Title: Lipids detected by positive-mode LC-MS in the canine osteosarcoma cell line HMPOS

HMPOS is a highly metastatic canine osteosarcoma cell line. Untreated cells cultured in RPMI with fetal bovine serum were extracted for lipids and analysed by untargeted reversed-phase LC-MS. The study collected such profiles to relate cellular lipid composition and polyunsaturation to sensitivity to ferroptosis.

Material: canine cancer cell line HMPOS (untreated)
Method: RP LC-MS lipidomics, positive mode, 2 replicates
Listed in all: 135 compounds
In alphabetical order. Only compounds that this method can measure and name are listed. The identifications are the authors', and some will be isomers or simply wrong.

CE 16:0; CE 16:1; CE 17:1; CE 18:1; CE 18:2; CE 18:3; CE 20:1; CE 20:2; CE 20:3; CE 20:4.
CE 20:5; CE 22:2; CE 22:3; CE 22:4; CE 22:5; CE 22:6; CE 24:4; Cer 18:0;O2/16:0; Cer 18:0;O2/22:0; Cer 18:0;O2/24:1.
Cer 18:1;O/24:0; Cer 18:1;O/24:1; Cer 18:1;O2/14:0; Cer 18:1;O2/15:0: found in 1 of 2; Cer 18:1;O2/16:0; Cer 18:1;O2/18:0; Cer 18:1;O2/20:0; Cer 18:1;O2/21:0: found in 1 of 2; Cer 18:1;O2/22:0; Cer 18:1;O2/22:1.
Cer 18:1;O2/23:0; Cer 18:1;O2/24:0; Cer 18:1;O2/24:1; Cer 18:1;O2/26:1; Cer 18:2;O2/16:0; Cer 18:2;O2/22:0; Cer 18:2;O2/23:0; Cer 18:2;O2/24:0; Coenzyme Q10; DG 14:0_16:0.
DG 14:0_16:1; DG 16:0_16:0; DG 16:0_16:1; DG 16:0_17:1; DG 16:0_18:0; DG 16:0_18:1; DG 16:0_20:3; DG 16:0_20:4; DG 16:0_22:1; DG 16:0_24:1.
DG 16:1_16:1; DG 16:1_18:1; DG 16:1_24:0: found in 1 of 2; DG 17:2_18:0; DG 18:0_18:0; DG 18:0_18:1; DG 18:0_20:2; DG 18:0_20:4; DG 18:0_22:3 (tentative); DG 18:0_22:4.
DG 18:0_22:5; DG 18:1_18:1; DG 18:1_18:2; DG 18:1_19:1: found in 1 of 2; DG 18:1_20:2; DG 18:1_20:4; DG 18:1_22:1; DG 18:1_22:2; DG 18:1_22:3 (tentative); DG 18:1_22:4.
DG 18:1_22:5: found in 1 of 2; DG 18:1_22:6; DG 18:1_24:0; DG 18:1_24:1; Hex2Cer 18:1;O2/16:0; Hex2Cer 18:1;O2/22:0; Hex2Cer 18:1;O2/24:0; Hex2Cer 18:1;O2/24:1; HexCer 18:1;O2/16:0; HexCer 18:1;O2/22:0.
HexCer 18:1;O2/24:0; HexCer 18:2;O2/16:0; SM 32:1;O2; SM 33:1;O2; SM 34:0;O2; SM 34:1;O2; SM 34:1;O3: found in 1 of 2; SM 34:2;O2; SM 35:1;O2; SM 36:0;O2: found in 1 of 2.
SM 36:1;O2; SM 36:2;O2; SM 38:0;O2; SM 38:1;O2; SM 38:2;O2; SM 40:0;O2; SM 40:1;O2; SM 41:1;O2; SM 42:1;O2; SM 42:2;O2.
SM 42:3;O2; ST 27:1;O; ST 27:2;O; TG 12:0_12:0_16:0; TG 12:0_14:0_16:0; TG 13:0_14:0_16:0; TG 14:0_14:0_16:0; TG 14:0_14:0_16:1; TG 14:0_15:0_16:0; TG 14:0_15:0_18:1.
TG 14:0_15:0_18:4; TG 14:0_16:0_16:0; TG 14:0_16:0_16:1; TG 14:0_16:0_18:1; TG 14:0_16:1_17:1; TG 15:0_16:0_16:0; TG 15:0_16:0_18:1; TG 15:0_16:1_18:1; TG 16:0_16:0_16:0; TG 16:0_16:0_18:0.
TG 16:0_16:0_18:1; TG 16:0_16:1_18:1; TG 16:0_16:1_22:6; TG 16:0_17:0_18:0; TG 16:0_18:0_18:0; TG 16:0_18:0_18:1; TG 16:0_18:0_20:0; TG 16:0_18:1_18:1; TG 16:0_18:1_22:1; TG 16:0_18:2_20:4.
TG 16:1_18:1_20:3; TG 18:0_18:0_18:1; TG 18:0_18:1_18:1; TG 18:1_18:1_18:2; TG 18:1_18:1_22:2.

Cholesteryl esters with polyunsaturated chains (20:4, 20:5, 22:5, 22:6) are well represented, together with ceramides, glycosylceramides and sphingomyelins. Triacylglycerols detected here are mostly saturated or monounsaturated, with a few carrying 20:4 or 22:6. Phospholipids such as PC and PE were measured in negative mode and are not included.